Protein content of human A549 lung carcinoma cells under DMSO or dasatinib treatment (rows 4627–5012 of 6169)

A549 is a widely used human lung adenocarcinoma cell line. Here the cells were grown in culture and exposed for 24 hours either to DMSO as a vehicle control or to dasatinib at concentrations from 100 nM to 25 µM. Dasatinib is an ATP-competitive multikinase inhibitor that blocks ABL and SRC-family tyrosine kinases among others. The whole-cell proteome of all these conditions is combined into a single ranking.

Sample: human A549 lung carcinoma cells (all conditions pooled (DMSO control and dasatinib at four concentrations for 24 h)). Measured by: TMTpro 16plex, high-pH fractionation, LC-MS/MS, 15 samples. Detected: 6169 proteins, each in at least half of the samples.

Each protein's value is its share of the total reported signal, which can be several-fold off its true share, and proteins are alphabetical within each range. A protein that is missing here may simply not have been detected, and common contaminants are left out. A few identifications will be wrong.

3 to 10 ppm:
Symbol	Accession	Description
AACS	Q86V21	Acetoacetyl-CoA synthetase
ABHD4	Q8TB40	(Lyso)-N-acylphosphatidylethanolamine lipase
ABL1	P00519	Tyrosine-protein kinase ABL1
ACAD10	Q6JQN1	Acyl-CoA dehydrogenase family member 10
ADAT1	Q9BUB4	tRNA-specific adenosine deaminase 1
ADO	Q96SZ5	2-aminoethanethiol dioxygenase
AFG2B	Q9BVQ7	ATPase family gene 2 protein homolog B
AGGF1	Q8N302	Angiogenic factor with G patch and FHA domains 1
ALAD	P13716	Delta-aminolevulinic acid dehydratase
ALDH6A1	Q02252	Methylmalonate-semialdehyde/malonate-semialdehyde dehydrogenase [acylating], mitochondrial
ALG13	Q9NP73	UDP-N-acetylglucosamine transferase subunit ALG13
ALG2	Q9H553	Alpha-1,3/1,6-mannosyltransferase ALG2
AMBRA1	Q9C0C7	Activating molecule in BECN1-regulated autophagy protein 1
ANTKMT	Q9BQD7	Adenine nucleotide translocase lysine N-methyltransferase
ANXA8L1/ANXA8	Q5VT79	Annexin A8-like protein 1
APBB2	Q92870	Amyloid beta precursor protein binding family B member 2
APC	P25054	Adenomatous polyposis coli protein
ARHGAP27	Q6ZUM4	Rho GTPase-activating protein 27
ARL14EP	Q8N8R7	ARL14 effector protein
ARL6	Q9H0F7	ADP-ribosylation factor-like protein 6
ARMC6	Q6NXE6	Armadillo repeat-containing protein 6
ARRB1	P49407	Beta-arrestin-1
ARRDC1	Q8N5I2	Arrestin domain-containing protein 1
ASAP3	Q8TDY4	Arf-GAP with SH3 domain, ANK repeat and PH domain-containing protein 3
ASL	P04424	Argininosuccinate lyase
ASS1	P00966	Argininosuccinate synthase
ATAD3B	Q5T9A4	ATPase family AAA domain-containing protein 3B
ATG2B	Q96BY7	Autophagy-related protein 2 homolog B
ATG4B	Q9Y4P1	Cysteine protease ATG4B
ATN1	P54259	Atrophin-1
ATP7A	Q04656	Copper-transporting ATPase 1
ATXN1L	P0C7T5	Ataxin-1-like
AVL9	Q8NBF6	Late secretory pathway protein AVL9 homolog
AXL	P30530	Tyrosine-protein kinase receptor UFO
B4GALT1	P15291	Beta-1,4-galactosyltransferase 1
BAG1	Q99933	BAG family molecular chaperone regulator 1
BCAS3	Q9H6U6	BCAS3 microtubule associated cell migration factor
BOD1	Q96IK1	Biorientation of chromosomes in cell division protein 1
BORCS7	Q96B45	BLOC-1-related complex subunit 7
BTBD1	Q9H0C5	BTB/POZ domain-containing protein 1
C15orf40	Q8WUR7	UPF0235 protein C15orf40
C6orf89	Q6UWU4	Bombesin receptor-activated protein C6orf89
CABIN1	Q9Y6J0	Calcineurin-binding protein cabin-1
CACUL1	Q86Y37	CDK2-associated and cullin domain-containing protein 1
CALCOCO1	Q9P1Z2	Calcium-binding and coiled-coil domain-containing protein 1
CARD19	Q96LW7	Caspase recruitment domain-containing protein 19
CASP6	P55212	Caspase-6
CBL	P22681	E3 ubiquitin-protein ligase CBL
CCDC102A	Q96A19	Coiled-coil domain-containing protein 102A
CCDC12	Q8WUD4	Coiled-coil domain-containing protein 12
CCPG1	Q9ULG6	Cell cycle progression protein 1
CD63	P08962	CD63 antigen
CDKAL1	Q5VV42	Threonylcarbamoyladenosine tRNA methylthiotransferase
CENPB	P07199	Major centromere autoantigen B
CEP20	Q96NB1	Centrosomal protein 20
CEP85	Q6P2H3	Centrosomal protein of 85 kDa
CHCHD1	Q96BP2	Small ribosomal subunit protein mS37
CHTF18	Q8WVB6	Chromosome transmission fidelity protein 18 homolog
CIR1	Q86X95	Corepressor interacting with RBPJ 1
CKS1B	P61024	Cyclin-dependent kinases regulatory subunit 1
CLMN	Q96JQ2	Calmin
CMTM6	Q9NX76	CKLF-like MARVEL transmembrane domain-containing protein 6
CNNM4	Q6P4Q7	Metal transporter CNNM4
COG2	Q14746	Conserved oligomeric Golgi complex subunit 2
COL2A1	P02458	Collagen alpha-1(II) chain
COL3A1	P02461	Collagen alpha-1(III) chain
COMMD4	Q9H0A8	COMM domain-containing protein 4
COMP	P49747	Cartilage oligomeric matrix protein
COPS7B	Q9H9Q2	COP9 signalosome complex subunit 7b
COQ5	Q5HYK3	2-methoxy-6-polyprenyl-1,4-benzoquinol methylase, mitochondrial
CREB1	P16220	Cyclic AMP-responsive element-binding protein 1
CRIM1	Q9NZV1	Cysteine-rich motor neuron 1 protein
CTDSPL2	Q05D32	CTD small phosphatase-like protein 2
CUSTOS	Q96C57	Protein CUSTOS
CWF19L2	Q2TBE0	CWF19-like protein 2
CYP1B1	Q16678	Cytochrome P450 1B1
D2HGDH	Q8N465	D-2-hydroxyglutarate dehydrogenase, mitochondrial
DAB2	P98082	Disabled homolog 2
DAPK3	O43293	Death-associated protein kinase 3
DCAF10	Q5QP82	DDB1- and CUL4-associated factor 10
DCP1B	Q8IZD4	mRNA-decapping enzyme 1B
DDX55	Q8NHQ9	ATP-dependent RNA helicase DDX55
DDX59	Q5T1V6	Probable ATP-dependent RNA helicase DDX59
DHX32	Q7L7V1	Putative pre-mRNA-splicing factor ATP-dependent RNA helicase DHX32
DHX33	Q9H6R0	ATP-dependent RNA helicase DHX33
DHX40	Q8IX18	Probable ATP-dependent RNA helicase DHX40
DIAPH3	Q9NSV4	Protein diaphanous homolog 3
DIXDC1	Q155Q3	Dixin
DPH1	Q9BZG8	2-(3-amino-3-carboxypropyl)histidine synthase subunit 1
DPYSL4	O14531	Dihydropyrimidinase-related protein 4
DR1	Q01658	Protein Dr1
DRAP1	Q14919	Dr1-associated corepressor
DTX3L	Q8TDB6	E3 ubiquitin-protein ligase DTX3L
DUS1L	Q6P1R4	tRNA-dihydrouridine(16/17) synthase [NAD(P)(+)]-like
DUS3L	Q96G46	tRNA-dihydrouridine(47) synthase [NAD(P)(+)]-like
DYNC2H1	Q8NCM8	Cytoplasmic dynein 2 heavy chain 1
E2F4	Q16254	Transcription factor E2F4
ECSIT	Q9BQ95	Evolutionarily conserved signaling intermediate in Toll pathway, mitochondrial
EEFSEC	P57772	Selenocysteine-specific elongation factor
EFEMP1	Q12805	EGF-containing fibulin-like extracellular matrix protein 1
ELL	P55199	RNA polymerase II elongation factor ELL
ELMOD2	Q8IZ81	ELMO domain-containing protein 2
ENGASE	Q8NFI3	Cytosolic endo-beta-N-acetylglucosaminidase
ERF	P50548	ETS domain-containing transcription factor ERF
FAM120B	Q96EK7	Constitutive coactivator of peroxisome proliferator-activated receptor gamma
FAM120C	Q9NX05	Constitutive coactivator of PPAR-gamma-like protein 2
FAM168A	Q92567	Protein FAM168A
FARS2	O95363	Phenylalanine--tRNA ligase, mitochondrial
FBXL18	Q96ME1	F-box/LRR-repeat protein 18
FBXL20	Q96IG2	F-box/LRR-repeat protein 20
FBXO38	Q6PIJ6	F-box only protein 38
FCF1	Q9Y324	rRNA-processing protein FCF1 homolog
FIRRM	Q9NSG2	FIGNL1-interacting regulator of recombination and mitosis
FLRT3	Q9NZU0	Leucine-rich repeat transmembrane protein FLRT3
FOXA2	Q9Y261	Hepatocyte nuclear factor 3-beta
FRYL	O94915	Protein furry homolog-like
GAMT	Q14353	Guanidinoacetate N-methyltransferase
GATD1	Q8NB37	Glutamine amidotransferase-like class 1 domain-containing protein 1
GDE1	Q9NZC3	Glycerophosphodiester phosphodiesterase 1
GGA1	Q9UJY5	ADP-ribosylation factor-binding protein GGA1
GGPS1	O95749	Geranylgeranyl pyrophosphate synthase
GNB1L	Q9BYB4	Guanine nucleotide-binding protein subunit beta-like protein 1
GPN1	Q9HCN4	GPN-loop GTPase 1
GPN3	Q9UHW5	GPN-loop GTPase 3
GPR107	Q5VW38	Protein GPR107
GPRC5C	Q9NQ84	G-protein coupled receptor family C group 5 member C
GPS2	Q13227	G protein pathway suppressor 2
GPX2	P18283	Glutathione peroxidase 2
GPX4	P36969	Phospholipid hydroperoxide glutathione peroxidase GPX4
GSDMD	P57764	Gasdermin-D
GSN	P06396	Gelsolin
GSTCD	Q8NEC7	Glutathione S-transferase C-terminal domain-containing protein
GSTM2	P28161	Glutathione S-transferase Mu 2
GSTM3	P21266	Glutathione S-transferase Mu 3
GTF2H4	Q92759	General transcription factor IIH subunit 4
GTF3A	Q92664	Transcription factor IIIA
H6PD	O95479	GDH/6PGL endoplasmic bifunctional protein
HAVCR1	Q96D42	Hepatitis A virus cellular receptor 1
HDDC3	Q8N4P3	Guanosine-3',5'-bis(diphosphate) 3'-pyrophosphohydrolase MESH1
HDGFL3	Q9Y3E1	Hepatoma-derived growth factor-related protein 3
HDHD3	Q9BSH5	Haloacid dehalogenase-like hydrolase domain-containing protein 3
HGSNAT	Q68CP4	Heparan-alpha-glucosaminide N-acetyltransferase
HHIPL2	Q6UWX4	HHIP-like protein 2
HIKESHI	Q53FT3	Protein Hikeshi
HLA-C	P10321	HLA class I histocompatibility antigen, C alpha chain
HMG20B	Q9P0W2	SWI/SNF-related matrix-associated actin-dependent regulator of chromatin subfamily E member 1-related
HMGN1	P05114	Non-histone chromosomal protein HMG-14
IFT172	Q9UG01	Intraflagellar transport protein 172 homolog
ING5	Q8WYH8	Inhibitor of growth protein 5
INPP5K	Q9BT40	Inositol polyphosphate 5-phosphatase K
INTS14	Q96SY0	Integrator complex subunit 14
IPO8	O15397	Importin-8
ITM2B	Q9Y287	Integral membrane protein 2B
ITPKC	Q96DU7	Inositol-trisphosphate 3-kinase C
JAG1	P78504	Protein jagged-1
JUND	P17535	Transcription factor JunD
KAT7	O95251	Histone acetyltransferase KAT7
KATNB1	Q9BVA0	Katanin p80 WD40 repeat-containing subunit B1
KCTD10	Q9H3F6	BTB/POZ domain-containing adapter for CUL3-mediated RhoA degradation protein 3
KCTD15	Q96SI1	BTB/POZ domain-containing protein KCTD15
KDELR2/KDELR1	P33947	ER lumen protein-retaining receptor 2
KIAA1217	Q5T5P2	Sickle tail protein homolog
KIF20A	O95235	Kinesin-like protein KIF20A
KIF22	Q14807	Kinesin-like protein KIF22
KIF2C	Q99661	Kinesin-like protein KIF2C
KIF3C	O14782	Kinesin-like protein KIF3C
KLHL42	Q9P2K6	Kelch-like protein 42
LDLRAP1	Q5SW96	Low density lipoprotein receptor adapter protein 1
LENG8	Q96PV6	Leukocyte receptor cluster member 8
LGR4	Q9BXB1	Leucine-rich repeat-containing G-protein coupled receptor 4
LMBRD2	Q68DH5	G-protein coupled receptor-associated protein LMBRD2
LPGAT1	Q92604	Acyl-CoA:lysophosphatidylglycerol acyltransferase 1
LRCH3	Q96II8	DISP complex protein LRCH3
LRCH4	O75427	Leucine-rich repeat and calponin homology domain-containing protein 4
LRP5	O75197	Low-density lipoprotein receptor-related protein 5
LRP6	O75581	Low-density lipoprotein receptor-related protein 6
LYRM2	Q9NU23	LYR motif-containing protein 2
LZTS2	Q9BRK4	Leucine zipper putative tumor suppressor 2
MACO1	Q8N5G2	Macoilin
MAN2B1	O00754	Lysosomal alpha-mannosidase
MAN2C1	Q9NTJ4	Alpha-mannosidase 2C1
MAP1A	P78559	Microtubule-associated protein 1A
MAP4K3	Q8IVH8	Mitogen-activated protein kinase kinase kinase kinase 3
MAPK14	Q16539	Mitogen-activated protein kinase 14
MAPKAPK2	P49137	MAP kinase-activated protein kinase 2
MARK3	P27448	MAP/microtubule affinity-regulating kinase 3
MARS2	Q96GW9	Methionine--tRNA ligase, mitochondrial
MBLAC2	Q68D91	Acyl-coenzyme A thioesterase MBLAC2
MBOAT2	Q6ZWT7	Membrane-bound glycerophospholipid O-acyltransferase 2
MCL1	Q07820	Induced myeloid leukemia cell differentiation protein Mcl-1
MEAF6	Q9HAF1	Chromatin modification-related protein MEAF6
MED22	Q15528	Mediator of RNA polymerase II transcription subunit 22
MED25	Q71SY5	Mediator of RNA polymerase II transcription subunit 25
MED8	Q96G25	Mediator of RNA polymerase II transcription subunit 8
MEF2D	Q14814	Myocyte-specific enhancer factor 2D
METTL14	Q9HCE5	N(6)-adenosine-methyltransferase non-catalytic subunit METTL14
METTL15	A6NJ78	12S rRNA N(4)-cytidine methyltransferase METTL15
MIB1	Q86YT6	E3 ubiquitin-protein ligase MIB1
MICU2	Q8IYU8	Calcium uptake protein 2, mitochondrial
MIEF1	Q9NQG6	Mitochondrial dynamics protein MIEF1
MKRN1	Q9UHC7	E3 ubiquitin-protein ligase makorin-1
MORC3	Q14149	MORC family CW-type zinc finger protein 3
MRPL14	Q6P1L8	Large ribosomal subunit protein uL14m
MRPL16	Q9NX20	Large ribosomal subunit protein uL16m
MRPL22	Q9NWU5	Large ribosomal subunit protein uL22m
MRPS10	P82664	Small ribosomal subunit protein uS10m
MSRA	Q9UJ68	Mitochondrial peptide methionine sulfoxide reductase
MTA3	Q9BTC8	Metastasis-associated protein MTA3
MTFP1	Q9UDX5	Mitochondrial fission process protein 1
MTFR1	Q15390	Mitochondrial fission regulator 1
MTIF3	Q9H2K0	Translation initiation factor IF-3, mitochondrial
MTPAP	Q9NVV4	Poly(A) RNA polymerase, mitochondrial
MTRES1	Q9P0P8	Mitochondrial transcription rescue factor 1
MTRR	Q9UBK8	Methionine synthase reductase
N4BP1	O75113	NEDD4-binding protein 1
NAA16	Q6N069	N-alpha-acetyltransferase 16, NatA auxiliary subunit
NBDY	A0A0U1RRE5	Negative regulator of P-body association
NBEAL2	Q6ZNJ1	Neurobeachin-like protein 2
NCKIPSD	Q9NZQ3	NCK-interacting protein with SH3 domain
NDE1	Q9NXR1	Nuclear distribution protein nudE homolog 1
NDUFAF1	Q9Y375	Complex I intermediate-associated protein 30, mitochondrial
NDUFAF4	Q9P032	NADH dehydrogenase [ubiquinone] 1 alpha subcomplex assembly factor 4
NDUFC2/NDUFC2-KCTD14	O95298	NADH dehydrogenase [ubiquinone] 1 subunit C2
NDUFS4	O43181	NADH dehydrogenase [ubiquinone] iron-sulfur protein 4, mitochondrial
NEDD8	Q15843	Ubiquitin-like protein NEDD8
NFKBIB	Q15653	NF-kappa-B inhibitor beta
NOL12	Q9UGY1	Nucleolar protein 12
NOTCH3	Q9UM47	Neurogenic locus notch homolog protein 3
NR2C2	P49116	Nuclear receptor subfamily 2 group C member 2
NR2F2/NR2F1	P24468	COUP transcription factor 2
NRBF2	Q96F24	Nuclear receptor-binding factor 2
NRG1	Q02297	Pro-neuregulin-1, membrane-bound isoform
NSD2	O96028	Histone-lysine N-methyltransferase NSD2
NSMCE4A	Q9NXX6	Non-structural maintenance of chromosomes element 4 homolog A
NUDT15	Q9NV35	Nucleotide triphosphate diphosphatase NUDT15
ORMDL3	Q8N138	ORM1-like protein 3
OSBPL5	Q9H0X9	Oxysterol-binding protein-related protein 5
OTUD7B	Q6GQQ9	OTU domain-containing protein 7B
OXR1	Q8N573	Oxidation resistance protein 1
PALM	O75781	Paralemmin-1
PANK4	Q9NVE7	4'-phosphopantetheine phosphatase
PARVB	Q9HBI1	Beta-parvin
PCNT	O95613	Pericentrin
PCTP	Q9UKL6	Phosphatidylcholine transfer protein
PDCD2	Q16342	Programmed cell death protein 2
PDE6D	O43924	Retinal rod rhodopsin-sensitive cGMP 3',5'-cyclic phosphodiesterase subunit delta
PDZD8	Q8NEN9	PDZ domain-containing protein 8
PEAK1	Q9H792	Inactive tyrosine-protein kinase PEAK1
PEX16	Q9Y5Y5	Peroxisomal membrane protein PEX16
PGGT1B	P53609	Geranylgeranyl transferase type-1 subunit beta
PHC1	P78364	Polyhomeotic-like protein 1
PIK3C3	Q8NEB9	Phosphatidylinositol 3-kinase catalytic subunit type 3
PIK3R2	O00459	Phosphatidylinositol 3-kinase regulatory subunit beta
PLAUR	Q03405	Urokinase plasminogen activator surface receptor
PLEKHG3	A1L390	Pleckstrin homology domain-containing family G member 3
POGLUT3	Q7Z4H8	Protein O-glucosyltransferase 3
POLB	P06746	DNA polymerase beta
POLR2I	P36954	DNA-directed RNA polymerase II subunit RPB9
POLR3G	O15318	DNA-directed RNA polymerase III subunit RPC7
POP4	O95707	Ribonuclease P protein subunit p29
PPOX	P50336	Protoporphyrinogen oxidase
PRAF2	O60831	PRA1 family protein 2
PRCC	Q92733	Proline-rich protein PRCC
PRCP	P42785	Lysosomal Pro-X carboxypeptidase
PRKAG1	P54619	5'-AMP-activated protein kinase subunit gamma-1
PRMT7	Q9NVM4	Protein arginine N-methyltransferase 7
PRPF39	Q86UA1	Pre-mRNA-processing factor 39
PSEN1	P49768	Presenilin-1
PTAR1	Q7Z6K3	Protein prenyltransferase alpha subunit repeat-containing protein 1
PTK7	Q13308	Inactive tyrosine-protein kinase 7
PTRH1	Q86Y79	Peptidyl-tRNA hydrolase
PWWP2A	Q96N64	PWWP domain-containing protein 2A
PYGO2	Q9BRQ0	Pygopus homolog 2
R3HDM1	Q15032	R3H domain-containing protein 1
RAB3B	P20337	Ras-related protein Rab-3B
RABGAP1L	Q5R372	Rab GTPase-activating protein 1-like
RAD54B	Q9Y620	DNA repair and recombination protein RAD54B
RBM15B	Q8NDT2	Putative RNA-binding protein 15B
REEP6	Q96HR9	Receptor expression-enhancing protein 6
REL	Q04864	Proto-oncogene c-Rel
RMDN1	Q96DB5	Regulator of microtubule dynamics protein 1
RNF123	Q5XPI4	E3 ubiquitin-protein ligase RNF123
RNF149	Q8NC42	E3 ubiquitin-protein ligase RNF149
RNF2	Q99496	E3 ubiquitin-protein ligase RING2
RNF214	Q8ND24	RING finger protein 214
RSBN1L	Q6PCB5	Lysine-specific demethylase RSBN1L
RSRC1	Q96IZ7	Serine/Arginine-related protein 53
SACS	Q9NZJ4	Sacsin
SAMD1	Q6SPF0	Sterile alpha motif domain-containing protein 1
SBF1	O95248	Myotubularin-related protein 5
SCAF1	Q9H7N4	Splicing factor, arginine/serine-rich 19
SEC14L4/SEC14L6	Q9UDX3	SEC14-like protein 4
SENP1	Q9P0U3	Sentrin-specific protease 1
SEPTIN6	Q14141	Septin-6
SETD1A	O15047	Histone-lysine N-methyltransferase SETD1A
SH3BP4	Q9P0V3	SH3 domain-binding protein 4
SHCBP1	Q8NEM2	SHC SH2 domain-binding protein 1
SLC12A9	Q9BXP2	Solute carrier family 12 member 9
SLC22A3	O75751	Solute carrier family 22 member 3
SLC2A6	Q9UGQ3	Solute carrier family 2, facilitated glucose transporter member 6
SLC39A14	Q15043	Metal cation symporter ZIP14
SMG6	Q86US8	Telomerase-binding protein EST1A
SMYD4	Q8IYR2	Protein-lysine N-methyltransferase SMYD4
SNCG	O76070	Gamma-synuclein
SNX24	Q9Y343	Sorting nexin-24
SOS1	Q07889	Son of sevenless homolog 1
SPIN1	Q9Y657	Spindlin-1
SPNS1	Q9H2V7	Protein spinster homolog 1
SRPK1	Q96SB4	SRSF protein kinase 1
SRR	Q9GZT4	Serine racemase
STARD7	Q9NQZ5	StAR-related lipid transfer protein 7, mitochondrial
STBD1	O95210	Starch-binding domain-containing protein 1
STEEP1	Q9H5V9	STING ER exit protein
STIM2	Q9P246	Stromal interaction molecule 2
STX3	Q13277	Syntaxin-3
STX6	O43752	Syntaxin-6
SVIP	Q8NHG7	Small VCP/p97-interacting protein
TAF2	Q6P1X5	Transcription initiation factor TFIID subunit 2
TANGO6	Q9C0B7	Transport and Golgi organization protein 6 homolog
TBC1D10A	Q9BXI6	TBC1 domain family member 10A
TBC1D17	Q9HA65	TBC1 domain family member 17
TBL1X	O60907	F-box-like/WD repeat-containing protein TBL1X
TCF12	Q99081	Transcription factor 12
TENT4B	Q8NDF8	Terminal nucleotidyltransferase 4B
TFB1M	Q8WVM0	Dimethyladenosine transferase 1, mitochondrial
TFPI	P10646	Tissue factor pathway inhibitor
TGFBR2	P37173	TGF-beta receptor type-2
THAP12	O43422	52 kDa repressor of the inhibitor of the protein kinase
TIMM17A	Q99595	Mitochondrial import inner membrane translocase subunit Tim17-A
TLK2	Q86UE8	Serine/threonine-protein kinase tousled-like 2
TMED8	Q6PL24	Protein TMED8
TMEM132A	Q24JP5	Transmembrane protein 132A
TMEM237	Q96Q45	Transmembrane protein 237
TMEM41B	Q5BJD5	Transmembrane protein 41B
TMEM87B	Q96K49	Transmembrane protein 87B
TNFAIP1	Q13829	BTB/POZ domain-containing adapter for CUL3-mediated RhoA degradation protein 2
TNFRSF10A	O00220	Tumor necrosis factor receptor superfamily member 10A
TNIP1	Q15025	TNFAIP3-interacting protein 1
TNRC6A	Q8NDV7	Trinucleotide repeat-containing gene 6A protein
TOR3A	Q9H497	Torsin-3A
TPPP	O94811	Tubulin polymerization-promoting protein
TRAF7	Q6Q0C0	E3 ubiquitin-protein ligase TRAF7
TRAPPC4	Q9Y296	Trafficking protein particle complex subunit 4
TRAPPC9	Q96Q05	Trafficking protein particle complex subunit 9
TRIM32	Q13049	E3 ubiquitin-protein ligase TRIM32
TRIM4	Q9C037	E3 ubiquitin-protein ligase TRIM4
TRIM59	Q8IWR1	Tripartite motif-containing protein 59
TRIO	O75962	Triple functional domain protein
TRUB2	O95900	Pseudouridylate synthase TRUB2, mitochondrial
TSKU	Q8WUA8	Tsukushi
TSPAN14	Q8NG11	Tetraspanin-14
TSR2	Q969E8	Pre-rRNA-processing protein TSR2 homolog
TSSC4	Q9Y5U2	U5 small nuclear ribonucleoprotein TSSC4
TTN	Q8WZ42	Titin
TTPAL	Q9BTX7	Alpha-tocopherol transfer protein-like
TUSC3	Q13454	Dolichyl-diphosphooligosaccharide--protein glycosyltransferase subunit TUSC3
TWSG1	Q9GZX9	Twisted gastrulation protein homolog 1
TXNDC15	Q96J42	Thioredoxin domain-containing protein 15
TYW1B/TYW1	Q6NUM6	S-adenosyl-L-methionine-dependent tRNA 4-demethylwyosine synthase TYW1B
UBAC2	Q8NBM4	Ubiquitin-associated domain-containing protein 2
UBIAD1	Q9Y5Z9	UbiA prenyltransferase domain-containing protein 1
UBXN2B	Q14CS0	UBX domain-containing protein 2B
UNC93B1	Q9H1C4	Protein unc-93 homolog B1
UQCC1	Q9NVA1	Ubiquinol-cytochrome c reductase complex assembly factor 1
UTP3	Q9NQZ2	Something about silencing protein 10
UXS1	Q8NBZ7	UDP-glucuronic acid decarboxylase 1
VAV2	P52735	Guanine nucleotide exchange factor VAV2
VMA22	Q96NT0	Vacuolar ATPase assembly protein VMA22
VPS37A	Q8NEZ2	Vacuolar protein sorting-associated protein 37A
VPS37C	A5D8V6	Vacuolar protein sorting-associated protein 37C
WAC	Q9BTA9	WW domain-containing adapter protein with coiled-coil
WARS2	Q9UGM6	Tryptophan--tRNA ligase, mitochondrial
WASF1	Q92558	Actin-binding protein WASF1
WASHC2A	Q641Q2	WASH complex subunit 2A
WDR6	Q9NNW5	tRNA (34-2'-O)-methyltransferase regulator WDR6
WIZ	O95785	Protein Wiz
XXYLT1	Q8NBI6	Xyloside xylosyltransferase 1
YEATS4	O95619	YEATS domain-containing protein 4
ZBTB14	O43829	Zinc finger and BTB domain-containing protein 14
ZC3H7B	Q9UGR2	Zinc finger CCCH domain-containing protein 7B
ZDHHC13	Q8IUH4	Palmitoyltransferase ZDHHC13
ZFAND3	Q9H8U3	AN1-type zinc finger protein 3
ZMYM2	Q9UBW7	Zinc finger MYM-type protein 2
ZMYM4	Q5VZL5	Zinc finger MYM-type protein 4
ZNF280D	Q6N043	Zinc finger protein 280D
ZNF592	Q92610	Zinc finger protein 592